**PIK3CD (Phosphatidylinositol 4,5-bisphosphate 3-kinase catalytic subunit delta isoform) in Homo sapiens**

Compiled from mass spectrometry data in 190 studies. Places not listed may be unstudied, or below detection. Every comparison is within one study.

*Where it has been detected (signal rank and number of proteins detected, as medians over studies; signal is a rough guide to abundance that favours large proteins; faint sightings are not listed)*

NALM-6 cells; rank 740 of 8100 (1 study)
CD4+CCR6+ T cells; rank 660 of 5000 (1 study)
naive T cells; rank 880 of 5400 (1 study)
memory T cells; rank 960 of 5500 (1 study)
THP-1 macrophages (Homo sapiens with Vaccinia virus); rank 1100 of 7200 (1 study)
LNCaP AI cells; rank 1200 of 6700 (1 study)
CD4+ T cells; rank 1400 of 7700 (3 studies, 1200 to 4800)
EOL-1 cells; rank 1300 of 5900 (1 study)
peripheral blood mononuclear cells; rank 1400 of 5900 (5 studies, 600 to 2400)
conventional CD4+ T cells; rank 970 of 3000 (1 study)
blood neutrophils; rank 1200 of 4000 (6 studies, 570 to 1800)
SKM-1 cells; rank 1500 of 6000 (1 study)
regulatory T cells; rank 1100 of 3100 (1 study)
ML-2 cells; rank 1500 of 5800 (1 study)
SK-MEL-239 cells; rank 1300 of 4700 (1 study)
CD8+ T cells; rank 950 of 2400 (2 studies, 520 to 1400)
RS4;11 cells; rank 1500 of 5800 (1 study)
T2 cells; rank 1400 of 4700 (1 study)
neutrophils; rank 1100 of 3100 (4 studies, 530 to 1800)
TEX cells; rank 1700 of 6800 (1 study)
U937 cells; rank 1600 of 5800 (5 studies, 910 to 2100)
CD3+ T cells; rank 1100 of 3100 (1 study)
U1 cells (Homo sapiens with Human immunodeficiency virus 1); rank 1700 of 6400 (1 study)
Kasumi-1 cells; rank 1500 of 5000 (2 studies, 980 to 2000)
OCI-Ly1 cells; rank 1900 of 7900 (1 study)
T cells; rank 1400 of 4200 (6 studies, 720 to 2100)
ME-1 cells; rank 1700 of 5800 (1 study)
iPSC-derived microglia; rank 1800 of 6700 (2 studies, 1600 to 2000)
intermediate monocytes; rank 1400 of 4100 (1 study)
K029A cells; rank 1800 of 6600 (1 study)
low-density neutrophils; rank 1300 of 3200 (1 study)
pleura; rank 1700 of 5500 (1 study)
OCI-AML5 cells; rank 1800 of 5900 (1 study)
KBM-7 cells; rank 2100 of 7500 (1 study)
MUTZ-3 cells; rank 1600 of 4200 (1 study)
PL-21 cells; rank 1900 of 5700 (1 study)
pelvis bone marrow; rank 1900 of 5500 (1 study)
JeKo-1 cells; rank 1900 of 5500 (1 study)
pelvis; rank 1900 of 5400 (1 study)
CD34+ hematopoietic stem/progenitor cells; rank 2200 of 7000 (1 study)
vertebra bone marrow; rank 1900 of 5400 (1 study)
monocyte-derived macrophages; rank 2000 of 5800 (3 studies, 1800 to 4000)
THP-1 cells; rank 2000 of 6000 (11 studies, middle half 1800 to 2200)
PLB-985 cells; rank 2000 of 5900 (1 study)
AML blasts; rank 2000 of 5800 (2 studies, 1600 to 2400)
SD-1 cells; rank 2000 of 5700 (1 study)
melanoma; rank 2300 of 7300 (1 study)
thymus; rank 1500 of 3100 (1 study)
KG-1 cells; rank 2100 of 6000 (1 study)
vertebra; rank 2100 of 5700 (1 study)
induced regulatory T cells; rank 1600 of 3500 (1 study)
HMy2.C1R cells; rank 2500 of 7700 (1 study)
SEM cells; rank 2500 of 8100 (1 study)
umbilical cord blood; rank 1400 of 2200 (1 study)
leukemic stem/progenitor cells; rank 2600 of 7800 (1 study)
activated CD4+ T cells; rank 1700 of 3400 (1 study)
mobilized peripheral blood CD34+ cells; rank 2800 of 8300 (1 study)
peripheral blood leukemia cells; rank 2300 of 5600 (3 studies, 1900 to 3100)
Ramos cells; rank 2500 of 6700 (2 studies, 1300 to 3700)
lymphoma cell lines; rank 2900 of 9100 (1 study)
SK-MEL-28 cells; rank 3200 of 11000 (1 study)
HL-60 cells; rank 2400 of 5700 (3 studies, 1800 to 2400)
THP-1 cells (Homo sapiens with Semliki Forest virus); rank 2200 of 4900 (1 study)
JJN-3 cells; rank 3000 of 8400 (1 study)
SaOS-2 cells; rank 2700 of 7000 (1 study)
NB4 cells; rank 2300 of 4900 (2 studies, 1900 to 2600)
OCI-AML3 cells; rank 2400 of 5200 (2 studies, 2200 to 2500)
CD8+ CAR-T cells; rank 2700 of 6400 (1 study)
Mono-Mac-6 cells; rank 2600 of 6000 (1 study)
SIG-M5 cells; rank 2600 of 5800 (1 study)
MV4-11 cells; rank 2800 of 6700 (5 studies, 1700 to 4500)
monocytes; rank 1900 of 3100 (2 studies, 1200 to 2600)
LM2 cells; rank 2900 of 7400 (1 study)
macrophages; rank 2000 of 3600 (2 studies, 1800 to 2300)
MM6 cells; rank 2600 of 5900 (1 study)
THP-1 macrophages; rank 2500 of 5500 (6 studies, 1100 to 3400)
skull; rank 2500 of 5100 (1 study)
monocytes (Homo sapiens with Zika virus); rank 1900 of 2800 (1 study)
RC-K8 cells; rank 3100 of 7800 (1 study)
ALL-SIL cells; rank 2100 of 3300 (1 study)
CD4+ CAR-T cells; rank 2600 of 5100 (1 study)
T-ALL cells; rank 3100 of 7500 (1 study)
skull bone marrow; rank 2400 of 4300 (1 study)
microglia; rank 3100 of 7200 (1 study)
peripheral blood leukocytes; rank 2400 of 4100 (1 study)
HSB-2 cells; rank 2100 of 3300 (1 study)
germinal vesicle oocytes; rank 3000 of 6000 (1 study)
OCI-AML2 cells; rank 2800 of 5200 (2 studies, 2700 to 2900)
mature monocyte-derived dendritic cells (Homo sapiens with human herpesvirus 1); rank 2400 of 3800 (1 study)
lung tumor; rank 3200 of 6600 (3 studies, 2700 to 4100)
CD34+ bone marrow cells; rank 2600 of 4100 (1 study)
peripheral blood AML blasts; rank 3000 of 5500 (1 study)
2-cell embryo; rank 3100 of 6100 (1 study)
liver metastasis; rank 3500 of 7000 (1 study)
chronic lymphocytic leukemia cells; rank 2600 of 3800 (3 studies, 1800 to 2600)
BT-549 cells; rank 3600 of 7500 (1 study)
head and neck squamous cell carcinoma tumor; rank 4000 of 9200 (1 study)
glioma stem cells; rank 3500 of 7000 (1 study)
AML cells; rank 3300 of 6000 (3 studies, 1800 to 3400)
tonsil; rank 3000 of 5000 (1 study)
monocyte-derived mature dendritic cells (Homo sapiens with Human alphaherpesvirus 1); rank 2700 of 3900 (1 study)
SK-MEL-2 cells; rank 3900 of 8000 (1 study)
iPSC-derived macrophages; rank 3700 of 7200 (2 studies, 2900 to 4500)
HUVEC-CS cells; rank 3500 of 5900 (1 study)
MOLM-13 cells; rank 3900 of 7600 (2 studies, 2500 to 5300)
kidney tubular epithelial cells; rank 4300 of 9200 (1 study)
Jurkat cells; rank 3800 of 7100 (8 studies, middle half 3500 to 4300)
LNCaP cells; rank 3700 of 6500 (4 studies, 2800 to 4100)
K562 cells; rank 4100 of 7500 (6 studies, 2900 to 5400)
pancreatic tumor; rank 4400 of 8200 (2 studies, 4100 to 4700)
kidney; rank 3900 of 6400 (1 study)
LPS141 cells; rank 4500 of 8200 (1 study)
U-87 MG cells; rank 4300 of 7400 (1 study)
prostate cancer cells; rank 4900 of 9600 (1 study)
fibroblasts (Homo sapiens with Murine respirovirus); rank 4300 of 7300 (1 study)
fibroblasts; rank 4300 of 7300 (1 study)
BLM cells; rank 4500 of 7700 (1 study)
ovarian clear cell carcinoma cells; rank 4000 of 6100 (1 study)
lung; rank 5100 of 9800 (2 studies, 4800 to 5500)
bone marrow plasma cells; rank 4000 of 5900 (1 study)
SK-MEL-147 cells; rank 4700 of 8000 (1 study)
HFFF2 cells (Homo sapiens with Human betaherpesvirus 5); rank 4400 of 6800 (1 study)
H460 cells; rank 4300 of 6500 (1 study)
HFFF2 cells; rank 4500 of 6700 (1 study)
U2OS cells; rank 4900 of 8000 (2 studies, 4300 to 5600)
TIG-3 cells; rank 4500 of 6700 (1 study)
ARPE-19 cells; rank 5100 of 8300 (1 study)
IMR-90 cells; rank 5100 of 8100 (1 study)
synovial membrane; rank 4700 of 7000 (1 study)
induced pluripotent stem cells; rank 4900 of 7300 (1 study)
breast tumor; rank 4700 of 6700 (1 study)
HMC3 cells; rank 5200 of 8200 (1 study)
NCI-H2030 cells; rank 5300 of 7900 (1 study)
colorectal tumor; rank 6000 of 10000 (1 study)
foreskin fibroblasts; rank 5700 of 9000 (1 study)
A549 cells; rank 5500 of 8200 (1 study)
HT-1080 cells; rank 5900 of 8900 (1 study)
embryonic stem cells; rank 6000 of 9000 (1 study)
ovarian tumor; rank 6000 of 8900 (1 study)
embryoid bodies; rank 6300 of 9000 (1 study)
HEK293 cells; rank 7000 of 11000 (1 study)
Huh7 cells; rank 7500 of 11000 (1 study)

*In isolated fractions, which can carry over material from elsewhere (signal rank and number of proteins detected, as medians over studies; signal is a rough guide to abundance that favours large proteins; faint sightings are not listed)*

MOLM-14 cells, extracellular vesicles; rank 290 of 2800 (1 study)
blood plasma, depleted of abundant proteins; rank 560 of 2200 (1 study)

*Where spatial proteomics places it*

cytosol; NCI-H1975 cells, SGBS preadipocytes

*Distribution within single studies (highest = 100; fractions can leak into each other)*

skin cancer cell lines 100, haematopoietic and lymphoid cancer cell lines 87, pleura cancer cell lines 79, thyroid cancer cells 41, down to pancreas cancer cell lines 24
BT-549 cells 100, HCC1937 cells 49, HCC70 cells 40, HCC1187 cells 40, down to HCC1954 cells 21
MDA-MB-157 cells 100, SUM149PT cells 30, HCC1143 cells 23, HCC38 cells 20, down to HCC1419 cells 14
BT-549 cells 100, MDA-MB-231 cells 66, HCC2157 cells 53, HCC1937 cells 35, down to SUM185PE cells 30
Kupffer cells 100, hepatic stellate cells 3
EOL-1 cells 100, SKM-1 cells 86, ML-2 cells 83, RS4;11 cells 77, down to KG-1a cells 1
G-361 cells 100, SK-MEL-1 cells 66, RPMI-7951 cells 29, A375 cells 20, down to SH-4 cells 6
COG-LL-355h cells 100, TALL-104 cells 96, COG-LL-402h cells 72, 380 cells 69, down to HPB-ALL cells 17
Jurkat cells 100, SK-MEL-2 cells 50, LPS141 cells 37, BLM cells 34, down to K562 cells 11
fractions of blood plasma: whole 100
NOMO-1 cells 100, MOLM-16 cells 58, K562 cells 29

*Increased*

human A673 Ewing sarcoma cells with doxycycline-inducible EWSR1-FLI1 shRNA | doxycycline-induced EWSR1-FLI1 knockdown vs untreated | 1.6x (n=3)
human hiPSC-derived Ngn2-induced neurons vs human hiPSCs | Ngn2-induced neurons (18 days) vs hiPSCs | 36x (n=2)
human KOLF2.1J iPSCs differentiated into neurons in culture | day 10 of neuronal differentiation vs undifferentiated iPSCs | 1.7x (n=5)
human KOLF2.1J iPSCs differentiated into neurons in culture | day 14 of neuronal differentiation vs undifferentiated iPSCs | 1.8x (n=5)
human KOLF2.1J iPSCs differentiated into neurons in culture | day 21 of neuronal differentiation vs undifferentiated iPSCs | 2.8x (n=5)
human KOLF2.1J iPSCs differentiated into neurons in culture | day 28 of neuronal differentiation vs undifferentiated iPSCs | 3.5x (n=5)
lung tissue of non-small cell lung cancer patients | lung tumor vs normal tumor-adjacent tissue | 1.5x (n=25)
human MCF10A cells | TGF-β1 (10 days) vs untreated | 2.4x (n=2)
human SK-MEL-2 melanoma cells | CDS2 knockout vs control sgRNA | 1.7x (n=4)

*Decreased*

human A375 melanoma cells | gemcitabine plus JNK-IN-8 vs gemcitabine alone | quantified only in gemcitabine (n=3)
primary B cells isolated from human peripheral blood and cultured | EBV infection (2 days) vs uninfected | 1.4x (n=3)
primary B cells isolated from human peripheral blood and cultured | EBV infection (4 days) vs uninfected | 2x (n=3)
primary B cells isolated from human peripheral blood and cultured | EBV infection (7 days) vs uninfected | 1.9x (n=3)
primary B cells isolated from human peripheral blood and cultured | EBV infection (14 days) vs uninfected | 1.7x (n=3)
primary B cells isolated from human peripheral blood and cultured | EBV infection (28 days) vs uninfected | 1.6x (n=3)
human HCT116 colorectal cancer cells | BRG1 knockout after 8 months vs early time point | 1.6x (n=2)
proliferative early-passage human IMR90 lung fibroblasts | DMAG-17 (3 days) vs untreated | 1.9x (n=3)
H9 human embryonic stem cells differentiating into induced neurons by NGN2 induction | day 1 vs day 0 of neuronal differentiation | 1.5x (n=2)
H9 human embryonic stem cells differentiating into induced neurons by NGN2 induction | day 2 vs day 0 of neuronal differentiation | 1.8x (n=2)
H9 human embryonic stem cells differentiating into induced neurons by NGN2 induction | day 4 vs day 0 of neuronal differentiation | 2.6x (n=2)
H9 human embryonic stem cells differentiating into induced neurons by NGN2 induction | day 6 vs day 0 of neuronal differentiation | 3.2x (n=2); this study has 3 more such comparisons
human induced pluripotent stem cells 201B7 vs human dermal fibroblasts HDF1388 in culture | iPSC 201B7 vs parental dermal fibroblasts | 1.7x (n=3)
human KOLF2.1J iPSCs differentiated into neurons in culture | day 3 of neuronal differentiation vs undifferentiated iPSCs | 2.3x (n=5)
human JMSU1 bladder cancer cells | erdafitinib-resistant vs parental | 1.7x (n=3)
human K029A melanoma cells | chronic BRAF-inhibitor resistant vs parental, both DMSO-treated | 4.6x (n=3)
human K562 chronic myeloid leukemia cells and their imatinib-resistant derivative ImR | imatinib-resistant ImR vs parental K562, both drug-free | 1.7x (n=4)
monocyte-derived myeloid cells from healthy human blood donors vs monocytes from healthy human blood donors | M1 macrophages vs monocytes | 2.9x (n=3)
extracellular vesicles secreted by human MOLM-14 acute myeloid leukemia cells | 100 nM crenolanib vs DMSO control | 1.9x (n=3)
extracellular vesicles secreted by human MOLM-14 acute myeloid leukemia cells | 10 nM crenolanib plus 50 nM HPI-1 vs DMSO control | 1.7x (n=3)
in vitro polarized macrophages derived from blood monocytes of healthy donors | M1 polarization (LPS + IFN-gamma) vs M2 polarization (IL-4 + IL-13) | 1.9x (n=3)
monocyte-derived myeloid cells from healthy human blood donors | CAF-induced MDSC vs immature dendritic cells | 1.9x (n=3)
in vitro differentiated human SGBS adipocytes | rosiglitazone vs DMSO (8 days) | 3x (n=3)
in vitro differentiated human SGBS adipocytes | 10 µM TBBPA vs DMSO (8 days) | 2.5x (n=4)
in vitro stimulated primary human T cells | chronic vs acute stimulation at day 6 | 1.7x (n=3)
in vitro stimulated primary human T cells | chronic vs acute stimulation at day 8 | 1.7x (n=3)
PMA-differentiated human THP-1 macrophages vs human THP-1 cells | PMA-differentiated M0 macrophages vs undifferentiated THP-1 monocytes | 2.2x (n=3)

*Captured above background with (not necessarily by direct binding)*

anti-FLAG pull-downs from human BT-12 atypical teratoid rhabdoid tumor cells | 3xFLAG-AMBRA1 pull-down vs 3xFLAG alone, both with pevonedistat | 3.5x (n=5)
anti-FLAG pull-downs from human BT-16 atypical teratoid rhabdoid tumor cells | 3xFLAG-AMBRA1 pull-down vs 3xFLAG alone, both with pevonedistat | quantified only in BT16 AMBRA1 inhibitor (n=5)
XO44 probe pull-downs from human MV4-11 cells | 1 µM XO44 probe vs no probe (DMSO only) | 4.8x (n=2)
BioID proximity-labelled proteins from human T-REx HEK293 cells | NS2A BioID vs negative control | 9.6x (n=3)

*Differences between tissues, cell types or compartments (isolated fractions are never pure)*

Homo sapiens CD4+ T cells | nucleus vs cytosol, resting cells | 3.2x lower (n=3)
Homo sapiens CD4+ T cells | membrane/organelle fraction vs cytosol, resting cells | 3.3x lower (n=3)
Homo sapiens | CD8+ T cells vs B cells | 4.2x higher (n=4)
Homo sapiens | monocytes vs CD8+ T cells | 2.5x lower (n=4)
Homo sapiens | whole adipose tissue vs stromal vascular fraction | quantified only in Stromal vascular fraction (n=7)

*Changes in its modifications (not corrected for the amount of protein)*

S1026 phosphorylation (O00329): human BL-2 Burkitt lymphoma cells | 30 min anti-IgM stimulation vs unstimulated, both with DMSO solvent | 2.5x higher (n=2)
S1039 phosphorylation (O00329): human PANC-1 pancreatic carcinoma cells | vvDD-IL2 vaccinia virus infection vs mock | 1.5x higher (n=4)
Y524 phosphorylation (O00329): human K562 chronic myeloid leukemia cells and their imatinib-resistant derivative ImR | imatinib-resistant ImR vs parental K562, both drug-free | 7.7x lower (n=4)
Y524 tyrosine phosphorylation (O00329): human TMD8 B-cell lymphoma cells expressing analog-sensitive CSK-T266G | 3-IB-PP1 (15 min) vs DMSO | 1.6x lower (n=2)
Y524 tyrosine phosphorylation (O00329): human TMD8 B-cell lymphoma cells | CSK inhibitor (120 min) vs DMSO | 2.1x higher (n=3)